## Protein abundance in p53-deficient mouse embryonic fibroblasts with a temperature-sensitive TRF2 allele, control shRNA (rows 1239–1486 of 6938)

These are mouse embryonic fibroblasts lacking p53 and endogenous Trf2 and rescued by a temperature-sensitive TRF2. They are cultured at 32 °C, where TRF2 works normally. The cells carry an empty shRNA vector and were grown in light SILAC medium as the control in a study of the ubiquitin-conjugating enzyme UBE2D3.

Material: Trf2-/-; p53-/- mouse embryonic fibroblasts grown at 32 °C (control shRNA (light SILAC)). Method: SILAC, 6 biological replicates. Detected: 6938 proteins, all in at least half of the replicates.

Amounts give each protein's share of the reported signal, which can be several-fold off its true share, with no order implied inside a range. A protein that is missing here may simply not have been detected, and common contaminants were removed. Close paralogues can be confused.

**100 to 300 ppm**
gene name	name
Agps	Alkyldihydroxyacetonephosphate synthase, peroxisomal
Chchd2	Coiled-coil-helix-coiled-coil-helix domain-containing protein 2
Cmpk1	UMP-CMP kinase
Ctsa	Lysosomal protective protein
Ctsz	Cathepsin Z
Dbnl	Drebrin-like protein
Ddx23	Probable ATP-dependent RNA helicase DDX23
Erp44	Endoplasmic reticulum resident protein 44
Faf2	FAS-associated factor 2
Fam114a1	Protein Noxp20
Hspa14	Heat shock 70 kDa protein 14
Lamc1	Laminin subunit gamma-1
Mprip	Myosin phosphatase Rho-interacting protein
Msh6	DNA mismatch repair protein Msh6
Nudt21	Cleavage and polyadenylation specificity factor subunit 5
Ogfr	Opioid growth factor receptor
Pafah1b3	Platelet-activating factor acetylhydrolase IB subunit alpha1
Psmb3	Proteasome subunit beta type-3
Psmb4	Proteasome subunit beta type-4
Rap1gds1	Rap1 GTPase-GDP dissociation stimulator 1
Sart1	U4/U6.U5 tri-snRNP-associated protein 1
Sart3	Spliceosome associated factor 3, U4/U6 recycling protein
Smarca4	SWI/SNF-related matrix-associated actin-dependent regulator of chromatin subfamily A member 4
Srrm1	Serine/arginine repetitive matrix protein 1
Stoml2	Stomatin-like protein 2, mitochondrial
Tecr	Very-long-chain enoyl-CoA reductase
Ubqln1	Ubiquilin-1
Usp15	Ubiquitin carboxyl-terminal hydrolase 15
Washc5	WASH complex subunit 5

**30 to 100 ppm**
gene	description
Acadm	Medium-chain specific acyl-CoA dehydrogenase, mitochondrial
Acp1	Low molecular weight phosphotyrosine protein phosphatase
Acy1	Aminoacylase-1
Adrm1	Proteasomal ubiquitin receptor ADRM1
Ak1	Adenylate kinase isoenzyme 1
Anxa8	Annexin A8
Ap1b1	AP-1 complex subunit beta-1
Atad3a	ATPase family AAA domain-containing protein 3A
Atp5f1e	ATP synthase F(1) complex subunit epsilon, mitochondrial
Atp6v1c1	V-type proton ATPase subunit C 1
Baiap2	BAR/IMD domain-containing adapter protein 2
Bsg	Basigin
Bzw2	eIF5-mimic protein 1
Cav1	Caveolin-1
Cbr3	Carbonyl reductase [NADPH] 3
Ccdc47	PAT complex subunit CCDC47
Cep170	Centrosomal protein of 170 kDa
Ciapin1	Anamorsin
Clasp1	CLIP-associating protein 1
Clint1	Clathrin interactor 1
Clip1	CAP-Gly domain-containing linker protein 1
Clpp	ATP-dependent Clp protease proteolytic subunit, mitochondrial
Col3a1	Collagen alpha-1(III) chain
Colgalt1	Procollagen galactosyltransferase 1
Cops8	COP9 signalosome complex subunit 8
Copz1	Coatomer subunit zeta-1
Cox6c	Cytochrome c oxidase subunit 6C
Cpne3	Copine-3
Cstf2	Cleavage stimulation factor subunit 2
Ctps2	CTP synthase 2
Ctsl	Procathepsin L
Cul2	Cullin-2
Cyc1	Cytochrome c1, heme protein, mitochondrial
Dclk1	Serine/threonine-protein kinase DCLK1
Ddx27	Probable ATP-dependent RNA helicase DDX27
Dnajb11	DnaJ homolog subfamily B member 11
Dnajc10	DnaJ homolog subfamily C member 10
Dnajc8	DnaJ homolog subfamily C member 8
Dnm1	Dynamin-1
Dync1i2	Cytoplasmic dynein 1 intermediate chain 2
Dynlrb1	Dynein light chain roadblock-type 1
Efemp1	EGF-containing fibulin-like extracellular matrix protein 1
Emc1	ER membrane protein complex subunit 1
Epha2	Ephrin type-A receptor 2
Ephx1	Epoxide hydrolase 1
Eps15l1	Epidermal growth factor receptor substrate 15-like 1
Ergic1	Endoplasmic reticulum-Golgi intermediate compartment protein 1
Ero1a	ERO1-like protein alpha
Exosc10	Exosome complex component 10
Fam98b	Protein FAM98B
Fermt2	Fermitin family homolog 2
Fhl2	Four and a half LIM domains protein 2
Fkbp2	Peptidyl-prolyl cis-trans isomerase FKBP2
Fmr1	Fragile X messenger ribonucleoprotein 1
Gar1	H/ACA ribonucleoprotein complex subunit 1
Gemin5	Gem-associated protein 5
Glmn	Glomulin
Gmfb	Glia maturation factor beta
Gna11	Guanine nucleotide-binding protein subunit alpha-11
Gng12	Guanine nucleotide-binding protein G(I)/G(S)/G(O) subunit gamma-12
Gng5	Guanine nucleotide-binding protein G(I)/G(S)/G(O) subunit gamma-5
Gnl1	Guanine nucleotide-binding protein-like 1
Gnpnat1	Glucosamine 6-phosphate N-acetyltransferase
Golga2	Golgin subfamily A member 2
Golga3	Golgin A3
Grb14	Growth factor receptor-bound protein 14
Grb2	Growth factor receptor-bound protein 2
Gtf2f1	General transcription factor IIF subunit 1
Gtf2i	General transcription factor II-I
H2az1/H2az2	Histone H2A.Z
Hat1	Histone acetyltransferase type B catalytic subunit
Hgs	Hepatocyte growth factor-regulated tyrosine kinase substrate
Hk2	Hexokinase-2
Hm13	Signal peptide peptidase
Hmgb3	High mobility group protein B3
Hmgn5	High mobility group nucleosome-binding domain-containing protein 5
Hmox2	Heme oxygenase 2
Hnrnpul1	Heterogeneous nuclear ribonucleoprotein U-like protein 1
Hook3	Protein Hook homolog 3
Hspb1	Heat shock protein beta-1
Hspg2	Basement membrane-specific heparan sulfate proteoglycan core protein
Idh3g	Isocitrate dehydrogenase [NAD] subunit gamma 1, mitochondrial
Idi1	Isopentenyl-diphosphate Delta-isomerase 1
Kpna6	Importin subunit alpha-7
Lin7c	Protein lin-7 homolog C
Lmnb2	Lamin-B2
Lrrc47	Leucine-rich repeat-containing protein 47
Lsm2	U6 snRNA-associated Sm-like protein LSm2
Lsm8	U6 snRNA-associated Sm-like protein LSm8
Lss	Lanosterol synthase
Lyar	Cell growth-regulating nucleolar protein
Macroh2a2	Core histone macro-H2A.2
Marcksl1	MARCKS-related protein
Mbnl1	Muscleblind like splicing regulator 1
Metap1	Methionine aminopeptidase 1
Micu1	Calcium uptake protein 1, mitochondrial
Mlec	Malectin
Mpp1	55 kDa erythrocyte membrane protein
Mtx1	Metaxin-1
Myl3/Myl1	Myosin light chain 3
Myo1b	Unconventional myosin-Ib
Myo1e	Unconventional myosin-Ie
Myo5a	Unconventional myosin-Va
Naa25	N-alpha-acetyltransferase 25, NatB auxiliary subunit
Nap1l4	Nucleosome assembly protein 1-like 4
Ncln	BOS complex subunit NCLN
Ndufs1	NADH-ubiquinone oxidoreductase 75 kDa subunit, mitochondrial
Nedd4l	E3 ubiquitin-protein ligase
Nfu1	NFU1 iron-sulfur cluster scaffold homolog, mitochondrial
Nhp2	H/ACA ribonucleoprotein complex subunit 2
Nifk	MKI67 FHA domain-interacting nucleolar phosphoprotein
Nit2	Omega-amidase NIT2
Nop14	Nucleolar protein 14
Nucb1	Nucleobindin-1
Nup107	Nuclear pore complex protein Nup107
Nup160	Nuclear pore complex protein Nup160
Nup50	Nuclear pore complex protein Nup50
Nup62	Nuclear pore glycoprotein p62
Nup85	Nuclear pore complex protein Nup85
Nxf1	Nuclear RNA export factor 1
Osbp	Oxysterol-binding protein 1
Ostf1	Osteoclast-stimulating factor 1
Oxsr1	Serine/threonine-protein kinase OSR1
P4ha2	Prolyl 4-hydroxylase subunit alpha-2
Palm	Paralemmin-1
Papss1	Bifunctional 3'-phosphoadenosine 5'-phosphosulfate synthase 1
Parva	Alpha-parvin
Pc	Pyruvate carboxylase, mitochondrial
Pcm1	Pericentriolar material 1 protein
Pcolce	Procollagen C-endopeptidase enhancer 1
Pfkl	ATP-dependent 6-phosphofructokinase, liver type
Pgm3	Phosphoacetylglucosamine mutase
Pgp	Glycerol-3-phosphate phosphatase
Pgrmc2	Membrane-associated progesterone receptor component 2
Pin1	Peptidyl-prolyl cis-trans isomerase NIMA-interacting 1
Plcg1	1-phosphatidylinositol 4,5-bisphosphate phosphodiesterase gamma-1
Plpbp	Pyridoxal phosphate homeostasis protein
Pnn	Pinin
Poldip3	Polymerase delta-interacting protein 3
Ppil1	Peptidyl-prolyl cis-trans isomerase-like 1
Ppm1g	Protein phosphatase 1G
Ppp1r7	Protein phosphatase 1 regulatory subunit 7
Ppp4r1	Serine/threonine-protein phosphatase 4 regulatory subunit 1
Ppp6r3	Serine/threonine-protein phosphatase 6 regulatory subunit 3
Prkaca	cAMP-dependent protein kinase catalytic subunit alpha
Prpf4	U4/U6 small nuclear ribonucleoprotein Prp4
Prpsap1	Phosphoribosyl pyrophosphate synthase-associated protein 1
Prrc2a	Protein PRRC2A
Psmb7	Proteasome subunit beta type-7
Ptgs1	Prostaglandin G/H synthase 1
Ptgs2	Prostaglandin G/H synthase 2
Ptk7	Inactive tyrosine-protein kinase 7
Ptpa	Serine/threonine-protein phosphatase 2A activator
Ptpn23	Tyrosine-protein phosphatase non-receptor type 23
Pus7	Pseudouridylate synthase 7 homolog
Rab10	Ras-related protein Rab-10
Rab1b	Ras-related protein Rab-1B
Rab3b	Ras-related protein Rab-3B
Rab8a	Ras-related protein Rab-8A
Rae1	mRNA export factor
Rbbp4	Histone-binding protein RBBP4
Rbm25	RNA-binding protein 25
Rbm8a	RNA-binding protein 8A
Rbms2	RNA-binding motif, single-stranded-interacting protein 2
Rbpj	Recombining binding protein suppressor of hairless
Rcc1	Regulator of chromosome condensation
Rcn1	Reticulocalbin-1
Rpf2	Ribosome production factor 2 homolog
Rps27l	Small ribosomal subunit protein eS27-like
Rras2	Ras-related protein R-Ras2
S100a13	Protein S100-A13
Samm50	Sorting and assembly machinery component 50 homolog
Sap18	Histone deacetylase complex subunit SAP18
Scp2	Sterol carrier protein 2
Sec23ip	SEC23-interacting protein
Sec24c	SEC24 homolog C, COPII coat complex component
Sf3a2	Splicing factor 3A subunit 2
Sh3bgrl3	SH3 domain-binding glutamic acid-rich-like protein 3
Sh3kbp1	SH3 domain-containing kinase-binding protein 1
Smarce1	SWI/SNF-related matrix-associated actin-dependent regulator of chromatin subfamily E member 1
Sms	Spermine synthase
Snrpd1	Small nuclear ribonucleoprotein Sm D1
Sntb2	Beta-2-syntrophin
Snx1	Sorting nexin-1
Srprb	Signal recognition particle receptor subunit beta
Ssr1	Translocon-associated protein subunit alpha
Stat3	Signal transducer and activator of transcription 3
Stk3	Serine/threonine-protein kinase 3
Stub1	E3 ubiquitin-protein ligase CHIP
Syne2	Nesprin-2
Tbcb	Tubulin-folding cofactor B
Thoc2	THO complex subunit 2
Thumpd1	THUMP domain-containing protein 1
Timm8a1	Mitochondrial import inner membrane translocase subunit Tim8 A
Tm9sf3	Transmembrane 9 superfamily member 3
Tm9sf4	Transmembrane 9 superfamily member 4
Tmed10	Transmembrane emp24 domain-containing protein 10
Tmem263	Transmembrane protein 263
Tmx3	Protein disulfide-isomerase TMX3
Trip12	E3 ubiquitin-protein ligase TRIP12
Tsn	Translin
Tuba4a	Tubulin alpha-4A chain
Txndc12	Thioredoxin domain-containing protein 12
Ubap2	Ubiquitin-associated protein 2
Ube2d3	Ubiquitin-conjugating enzyme E2 D3
Ube2z	Ubiquitin-conjugating enzyme E2 Z
Ube3a	Ubiquitin-protein ligase E3A
Ube4b	Ubiquitin conjugation factor E4 B
Ufd1	Ubiquitin recognition factor in ER-associated degradation protein 1
Uqcrh	Cytochrome b-c1 complex subunit 6, mitochondrial
Usp39	Ubiquitin carboxyl-terminal hydrolase 39
Utp15	U3 small nucleolar RNA-associated protein 15 homolog
Vamp8	Vesicle-associated membrane protein 8
Wdr43	WD repeat-containing protein 43
Xab2	Pre-mRNA-splicing factor SYF1
Ykt6	Synaptobrevin homolog YKT6
Zfr	Zinc finger RNA-binding protein
Zmpste24	CAAX prenyl protease 1 homolog
Znf207	BUB3-interacting and GLEBS motif-containing protein ZNF207